Acad11 (Acyl-CoA dehydrogenase family member 11), Rattus norvegicus

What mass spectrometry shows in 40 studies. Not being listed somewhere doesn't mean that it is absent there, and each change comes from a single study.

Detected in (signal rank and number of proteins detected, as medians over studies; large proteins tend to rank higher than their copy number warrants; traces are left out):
  liver  rank 470 of 3000 (14 studies, middle half 390 to 520)
  NR8383 macrophages  rank 460 of 1300 (1 study)
  liver microtissues  rank 380 of 880 (1 study)
  NR8383 cells  rank 800 of 3700 (2 studies, 480 to 1100)
  primary hepatocytes  rank 810 of 2200 (1 study)
  prostate  rank 1100 of 3900 (1 study)
  kidney tubules  rank 1400 of 5900 (1 study)
  kidney  rank 1300 of 4000 (6 studies, 1100 to 2300)
  spermatocytes  rank 1600 of 4300 (1 study)
  testis  rank 1400 of 3000 (4 studies, 1200 to 1900)
  spermatids  rank 1700 of 4200 (1 study)
  heart primordium  rank 2800 of 7200 (1 study)
  glomerulus  rank 2700 of 6200 (1 study)
  neurointermediate lobe of pituitary  rank 3000 of 7400 (2 studies, 2800 to 3200)
  spinal cord  rank 2800 of 6200 (3 studies, 2800 to 3300)
  lung  rank 3200 of 7600 (2 studies, 3000 to 3500)
  trigeminal ganglion  rank 2600 of 4800 (1 study)
  heart  rank 2500 of 4400 (3 studies, 2100 to 3000)
  Sertoli cells  rank 2600 of 4400 (1 study)
  skeletal muscle  rank 2400 of 3400 (1 study)
  cerebellum molecular layer  rank 3300 of 5100 (1 study)
  brain  rank 3700 of 5500 (2 studies, 1800 to 5600)
  bone marrow mesenchymal stromal cells  rank 4300 of 7300 (1 study)
  cardiomyocytes  rank 3800 of 5500 (1 study)
  primitive heart tube  rank 4400 of 7100 (1 study)

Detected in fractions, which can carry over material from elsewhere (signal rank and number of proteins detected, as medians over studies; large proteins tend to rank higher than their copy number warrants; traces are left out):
  liver, microsomes  rank 1300 of 5400 (1 study)

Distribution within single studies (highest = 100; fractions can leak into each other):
  liver 100, kidney 25, testis 23, brain 12, down to lung 5
  kidney 100, testis 65, skeletal muscle 35, lung 23

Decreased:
  angiotumoroid (tumor cells plus microvascular fragments) vs microvascular fragment spheroid [angiotumoroids of primary rat breast tumor cells co-cultured with adipose-derived microvascular fragments in low-attachment culture vs spheroids of rat adipose-derived microvascular fragments grown in low-attachment culture]: 2.1-fold (n=4)
  doxorubicin vs saline [hearts of young Sprague-Dawley rats, males and females pooled]: 1.8-fold (n=6)

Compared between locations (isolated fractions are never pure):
  brain vs liver [Rattus norvegicus]: quantified only in liver (n=3)
  kidney vs lung [Rattus norvegicus]: 5.2-fold higher (n=8, technical repeats)
  kidney vs liver [Rattus norvegicus]: 2.7-fold lower (n=3)
  tubules vs glomeruli, after ex vivo perifusion [Rattus norvegicus]: 4.2-fold higher (n=3)
  liver vs brain [Rattus norvegicus]: 7.6-fold higher (n=8, technical repeats)
  lung vs kidney [Rattus norvegicus]: 4.6-fold lower (n=4)
  leg muscle vs kidney [Rattus norvegicus]: 2.4-fold lower (n=4)
  testis vs liver, both fresh frozen [Rattus norvegicus]: 4.1-fold lower (n=4)
  testis vs liver [Rattus norvegicus]: 2.9-fold lower (n=3)